== TDRD3 – Tudor domain-containing protein 3 in Gallus gallus ==

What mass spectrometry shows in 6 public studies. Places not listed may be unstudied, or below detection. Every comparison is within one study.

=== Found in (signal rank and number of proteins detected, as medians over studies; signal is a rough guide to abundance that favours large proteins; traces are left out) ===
• midbrain  #2100 of 5800 (1 study)
• chondrogenic micromass culture  #2200 of 5900 (1 study)
• bursa of Fabricius (Gallus gallus with Reticuloendotheliosis virus)  #2200 of 5600 (1 study)
• DT40 cells  #2300 of 5100 (2 studies, 2100 to 2500)
• brain  #3200 of 6300 (1 study)

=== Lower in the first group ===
• day 6 vs day 1 of chondrogenic culture, in chondrogenic micromass cultures from chicken embryonic limb bud chondroprogenitor cells: 1.6× (n=3)